## mecr Enoyl-[acyl-carrier-protein] reductase, mitochondrial, Danio rerio

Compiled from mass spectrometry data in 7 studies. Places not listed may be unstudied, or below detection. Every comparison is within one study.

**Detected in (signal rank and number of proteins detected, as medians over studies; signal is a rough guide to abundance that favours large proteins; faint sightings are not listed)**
- retina  rank 220 of 1300 (1 study)
- sperm  rank 500 of 4700 (1 study)
- ventricle  rank 760 of 5000 (1 study)
- atrium  rank 970 of 5300 (1 study)
- brain  rank 460 of 800 (1 study)
- liver  rank 1500 of 5200 (1 study)
- larval trunk  rank 3700 of 6800 (1 study)
- embryo  rank 3900 of 7700 (1 study)